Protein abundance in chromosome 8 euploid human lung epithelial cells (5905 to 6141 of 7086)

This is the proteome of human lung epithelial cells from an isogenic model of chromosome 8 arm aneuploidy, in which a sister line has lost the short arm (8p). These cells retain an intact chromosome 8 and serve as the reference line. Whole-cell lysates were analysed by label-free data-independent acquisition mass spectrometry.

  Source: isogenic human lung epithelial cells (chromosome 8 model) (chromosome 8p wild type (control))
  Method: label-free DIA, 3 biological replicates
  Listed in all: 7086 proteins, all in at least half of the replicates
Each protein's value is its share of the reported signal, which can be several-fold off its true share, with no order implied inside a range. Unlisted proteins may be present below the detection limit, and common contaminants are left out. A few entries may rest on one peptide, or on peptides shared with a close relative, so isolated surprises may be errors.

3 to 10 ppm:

| gene | protein |
| --- | --- |
| AASS | Alpha-aminoadipic semialdehyde synthase, mitochondrial |
| ABCA10 | ATP-binding cassette sub-family A member 10 |
| ABCC4 | ATP-binding cassette sub-family C member 4 |
| ACAD10 | Acyl-CoA dehydrogenase family member 10 |
| AKAP11 | A-kinase anchor protein 11 |
| AKTIP | AKT-interacting protein |
| ALKBH2 | DNA oxidative demethylase ALKBH2 |
| AMBRA1 | Activating molecule in BECN1-regulated autophagy protein 1 |
| ANK3 | Ankyrin-3 |
| ANKRD2 | Ankyrin repeat domain-containing protein 2 |
| AP4M1 | AP-4 complex subunit mu-1 |
| ARFRP1 | ADP-ribosylation factor-related protein 1 |
| ARID1B | AT-rich interactive domain-containing protein 1B |
| ARL6IP6 | ADP-ribosylation factor-like protein 6-interacting protein 6 |
| BACH1 | Transcription regulator protein BACH1 |
| BCAP29 | B-cell receptor-associated protein 29 |
| BMI1 | Polycomb complex protein BMI-1 |
| BRD1 | Bromodomain-containing protein 1 |
| BTBD2/BTBD1 | BTB/POZ domain-containing protein 2 |
| C14orf119 | Uncharacterized protein C14orf119 |
| C1orf174 | UPF0688 protein C1orf174 |
| C9orf40 | Uncharacterized protein C9orf40 |
| CAMSAP1 | Calmodulin-regulated spectrin-associated protein 1 |
| CBL | E3 ubiquitin-protein ligase CBL |
| CCBE1 | Collagen and calcium-binding EGF domain-containing protein 1 |
| CCDC85B | Coiled-coil domain-containing protein 85B |
| CCNY | Cyclin-Y |
| CDC42EP5 | Cdc42 effector protein 5 |
| CDK8 | Cyclin-dependent kinase 8 |
| CEBPD | CCAAT/enhancer-binding protein delta |
| CENPB | Major centromere autoantigen B |
| CHEK2 | Serine/threonine-protein kinase Chk2 |
| CHKA | Choline kinase alpha |
| CHTF8 | Chromosome transmission fidelity protein 8 homolog |
| CKAP2L | Cytoskeleton-associated protein 2-like |
| CLASP2 | CLIP-associating protein 2 |
| CLCN3 | H(+)/Cl(-) exchange transporter 3 |
| CLSPN | Claspin |
| CLU | Clusterin |
| CMC4 | Cx9C motif-containing protein 4 |
| CMPK2 | UMP-CMP kinase 2, mitochondrial |
| CMTM4 | CKLF-like MARVEL transmembrane domain-containing protein 4 |
| CMTM7 | CKLF-like MARVEL transmembrane domain-containing protein 7 |
| COQ6 | Ubiquinone biosynthesis monooxygenase COQ6, mitochondrial |
| COX16 | Cytochrome c oxidase assembly protein COX16 homolog, mitochondrial |
| CPEB4 | Cytoplasmic polyadenylation element-binding protein 4 |
| CRCP | DNA-directed RNA polymerase III subunit RPC9 |
| CYB561D2 | Transmembrane reductase CYB561D2 |
| DCAF6 | DDB1- and CUL4-associated factor 6 |
| DDX59 | Probable ATP-dependent RNA helicase DDX59 |
| DLG3 | Disks large homolog 3 |
| DNAH8 | Dynein axonemal heavy chain 8 |
| DNAJB5 | DnaJ homolog subfamily B member 5 |
| DNASE1L1 | Deoxyribonuclease-1-like 1 |
| DOCK1 | Dedicator of cytokinesis protein 1 |
| DPY19L1 | Protein C-mannosyl-transferase DPY19L1 |
| DROSHA | Ribonuclease 3 |
| DTWD1 | tRNA-uridine aminocarboxypropyltransferase 1 |
| DUSP14 | Dual specificity protein phosphatase 14 |
| EAPP | E2F-associated phosphoprotein |
| ELL | RNA polymerase II elongation factor ELL |
| ELP4 | Elongator complex protein 4 |
| EPHB2 | Ephrin type-B receptor 2 |
| FAIM | Fas apoptotic inhibitory molecule 1 |
| FAM117B | Protein FAM117B |
| FAM234A | Protein FAM234A |
| FAM8A1 | Protein FAM8A1 |
| FBXO28 | F-box only protein 28 |
| FBXO45 | F-box/SPRY domain-containing protein 1 |
| FCSK | L-fucose kinase |
| FMC1 | Protein FMC1 homolog |
| FRMD6 | FERM domain-containing protein 6 |
| FRMD8 | FERM domain-containing protein 8 |
| GALNS | N-acetylgalactosamine-6-sulfatase |
| GALNT6 | Polypeptide N-acetylgalactosaminyltransferase 6 |
| GCAT | 2-amino-3-ketobutyrate coenzyme A ligase, mitochondrial |
| GDAP2 | Ganglioside-induced differentiation-associated protein 2 |
| GMIP | GEM-interacting protein |
| GNPTG | N-acetylglucosamine-1-phosphotransferase subunit gamma |
| GPAT3 | Glycerol-3-phosphate acyltransferase 3 |
| GPD1L | Glycerol-3-phosphate dehydrogenase 1-like protein |
| GRB10 | Growth factor receptor-bound protein 10 |
| GTF3C6 | General transcription factor 3C polypeptide 6 |
| GUSB | Beta-glucuronidase |
| HERC6 | Probable E3 ubiquitin-protein ligase HERC6 |
| HIRA | Protein HIRA |
| HPS5 | BLOC-2 complex member HPS5 |
| IFT52 | Intraflagellar transport protein 52 homolog |
| IFT81 | Intraflagellar transport protein 81 homolog |
| IGFBP2 | Insulin-like growth factor-binding protein 2 |
| KANK4 | KN motif and ankyrin repeat domain-containing protein 4 |
| KAT8 | Histone acetyltransferase KAT8 |
| KCTD2 | BTB/POZ domain-containing protein KCTD2 |
| KDM4A | Lysine-specific demethylase 4A |
| KHDC4 | KH homology domain-containing protein 4 |
| KLHL12 | Kelch-like protein 12 |
| KLHL22 | Kelch-like protein 22 |
| L1RE1 | LINE-1 retrotransposable element ORF1 protein |
| LEPROTL1 | Leptin receptor overlapping transcript-like 1 |
| LETM2 | LETM1 domain-containing protein LETM2, mitochondrial |
| LETMD1 | LETM1 domain-containing protein 1 |
| LRATD2 | Protein LRATD2 |
| LTO1 | Protein LTO1 homolog |
| LZTR1 | Leucine-zipper-like transcriptional regulator 1 |
| MAD2L2 | Mitotic spindle assembly checkpoint protein MAD2B |
| MAP2 | Microtubule-associated protein 2 |
| MAP3K6 | Mitogen-activated protein kinase kinase kinase 6 |
| MAPDA | N6-Methyl-AMP deaminase |
| MCRIP2 | MAPK regulated corepressor interacting protein 2 |
| MED7 | Mediator of RNA polymerase II transcription subunit 7 |
| MED9 | Mediator of RNA polymerase II transcription subunit 9 |
| MEX3D | RNA-binding protein MEX3D |
| Mgu | Uroporphyrinogen-III synthase |
| MICB | MHC class I polypeptide-related sequence B |
| MME | Neprilysin |
| MROH1 | Maestro heat-like repeat-containing protein family member 1 |
| MRPL51 | Large ribosomal subunit protein mL51 |
| MRPL52 | Large ribosomal subunit protein mL52 |
| MSL1 | Male-specific lethal 1 homolog |
| MTFR1L | Mitochondrial fission regulator 1-like |
| MTMR12 | Myotubularin-related protein 12 |
| MTMR3 | Phosphatidylinositol-3,5-bisphosphate 3-phosphatase MTMR3 |
| NANP | N-acylneuraminate-9-phosphatase |
| NDRG2 | Protein NDRG2 |
| NEURL4 | Neuralized-like protein 4 |
| NGRN | Neugrin |
| NHERF2 | Na(+)/H(+) exchange regulatory cofactor NHE-RF2 |
| NKTR | NK-tumor recognition protein |
| NLRX1 | NLR family member X1 |
| NOTCH1 | Neurogenic locus notch homolog protein 1 |
| NT5C | 5'(3')-deoxyribonucleotidase, cytosolic type |
| NUP210 | Nuclear pore membrane glycoprotein 210 |
| OMA1 | Metalloendopeptidase OMA1, mitochondrial |
| P4HTM | Transmembrane prolyl 4-hydroxylase |
| PABIR1 | PPP2R1A-PPP2R2A-interacting phosphatase regulator 1 |
| PACC1 | Proton-activated chloride channel |
| PATJ | InaD-like protein |
| PEX5 | Peroxisomal targeting signal 1 receptor |
| PGS1 | CDP-diacylglycerol--glycerol-3-phosphate 3-phosphatidyltransferase, mitochondrial |
| PHAF1 | Phagosome assembly factor 1 |
| PHLDA3 | Pleckstrin homology-like domain family A member 3 |
| PLA2G4A | Cytosolic phospholipase A2 |
| POC5 | Centrosomal protein POC5 |
| POLB | DNA polymerase beta |
| POMGNT1 | Protein O-linked-mannose beta-1,2-N-acetylglucosaminyltransferase 1 |
| PPP3CB | Serine/threonine-protein phosphatase 2B catalytic subunit beta isoform |
| PRAG1 | Inactive tyrosine-protein kinase PRAG1 |
| PRMT6 | Protein arginine N-methyltransferase 6 |
| PRPF40B | Pre-mRNA-processing factor 40 homolog B |
| PTP4A2 | Protein tyrosine phosphatase type IVA 2 |
| PTPN9 | Tyrosine-protein phosphatase non-receptor type 9 |
| QSER1 | Glutamine and serine-rich protein 1 |
| RALGAPA2 | Ral GTPase-activating protein subunit alpha-2 |
| RASSF8 | Ras association domain-containing protein 8 |
| RBBP8 | DNA endonuclease RBBP8 |
| RBM47 | RNA-binding protein 47 |
| RFX1 | MHC class II regulatory factor RFX1 |
| RIMKLB | Beta-citrylglutamate synthase B |
| RNASEH1 | Ribonuclease H1 |
| RNASEL | 2-5A-dependent ribonuclease |
| RNF34 | E3 ubiquitin-protein ligase RNF34 |
| RNF41 | E3 ubiquitin-protein ligase NRDP1 |
| RSBN1L | Lysine-specific demethylase RSBN1L |
| RTN4IP1 | NAD(P)H oxidoreductase RTN4IP1, mitochondrial |
| SAPCD2 | Suppressor APC domain-containing protein 2 |
| SDCBP2 | Syntenin-2 |
| SERPINB7 | Serpin B7 |
| SH2D5 | SH2 domain-containing protein 5 |
| SH3BGRL2 | SH3 domain-binding glutamic acid-rich-like protein 2 |
| SH3TC1 | SH3 domain and tetratricopeptide repeat-containing protein 1 |
| SHB | SH2 domain-containing adapter protein B |
| SIKE1 | Suppressor of IKBKE 1 |
| SIRT1 | NAD-dependent protein deacetylase sirtuin-1 |
| SIRT2 | NAD-dependent protein deacetylase sirtuin-2 |
| SLC15A4 | Solute carrier family 15 member 4 |
| SLC25A20 | Mitochondrial carnitine/acylcarnitine carrier protein |
| SLC25A28 | Mitoferrin-2 |
| SLC25A35 | Solute carrier family 25 member 35 |
| SLC2A3/SLC2A14 | Solute carrier family 2, facilitated glucose transporter member 3 |
| SLC30A5 | Proton-coupled zinc antiporter SLC30A5 |
| SLC35A2 | UDP-galactose translocator |
| SLC35C2 | Solute carrier family 35 member C2 |
| SLC38A7 | Sodium-coupled neutral amino acid transporter 7 |
| SLC38A9 | Neutral amino acid transporter 9 |
| SLC39A1 | Zinc transporter ZIP1 |
| SLC46A1 | Proton-coupled folate transporter |
| SMAGP | Small cell adhesion glycoprotein |
| SMYD3 | Histone-lysine N-methyltransferase SMYD3 |
| SP3 | Transcription factor Sp3 |
| SPARC | SPARC |
| SPHK1 | Sphingosine kinase 1 |
| ST14 | Suppressor of tumorigenicity 14 protein |
| STAMBPL1 | AMSH-like protease |
| SYNE3 | Nesprin-3 |
| TAB2 | TGF-beta-activated kinase 1 and MAP3K7-binding protein 2 |
| TANGO6 | Transport and Golgi organization protein 6 homolog |
| TATDN3 | Deoxyribonuclease TATDN3 |
| TAX1BP1 | Tax1-binding protein 1 |
| TERF2 | Telomeric repeat-binding factor 2 |
| TGFA | Protransforming growth factor alpha |
| THNSL1 | Threonine synthase-like 1 |
| THTPA | Thiamine-triphosphatase |
| TMEM209 | Transmembrane protein 209 |
| TMEM63B | Mechanosensitive cation channel TMEM63B |
| TNFAIP2 | Tumor necrosis factor alpha-induced protein 2 |
| TPRN | Taperin |
| TRAF7 | E3 ubiquitin-protein ligase TRAF7 |
| TRAM2 | Translocating chain-associated membrane protein 2 |
| TRERF1 | Transcriptional-regulating factor 1 |
| TRIM27 | Zinc finger protein RFP |
| TSEN54 | tRNA-splicing endonuclease subunit Sen54 |
| TTC17 | Tetratricopeptide repeat protein 17 |
| TTC7B | Tetratricopeptide repeat protein 7B |
| TUBA3C |  |
| TYW1B/TYW1 | S-adenosyl-L-methionine-dependent tRNA 4-demethylwyosine synthase TYW1B |
| UCKL1 | Uridine-cytidine kinase-like 1 |
| UQCR11 | Cytochrome b-c1 complex subunit 10 |
| USP25 | Ubiquitin carboxyl-terminal hydrolase 25 |
| USP34 | Ubiquitin carboxyl-terminal hydrolase 34 |
| VGLL4 | Transcription cofactor vestigial-like protein 4 |
| VMA22 | Vacuolar ATPase assembly protein VMA22 |
| VRK3 | Serine/threonine-protein kinase VRK3 |
| WASHC2C | WASH complex subunit 2C |
| WDR45B | WD repeat domain phosphoinositide-interacting protein 3 |
| WDR48 | WD repeat-containing protein 48 |
| WFDC12 | WAP four-disulfide core domain protein 12 |
| YIF1B | Protein YIF1B |
| ZBED1 | E3 SUMO-protein ligase ZBED1 |
| ZBTB33 | Transcriptional regulator Kaiso |
| ZCCHC4 | rRNA N(6)-adenosine-methyltransferase ZCCHC4 |
| ZCRB1 | Zinc finger CCHC-type and RNA-binding motif-containing protein 1 |
| ZDHHC17 | Palmitoyltransferase ZDHHC17 |
| ZFC3H1 | Zinc finger C3H1 domain-containing protein |
| ZFY/ZFX | Zinc finger Y-chromosomal protein |
| ZNF629 | Zinc finger protein 629 |
| ZNF732/ZNF679 | Zinc finger protein 732 |
| ZNF888/ZNF28/ZNF468/… | Zinc finger protein 888 |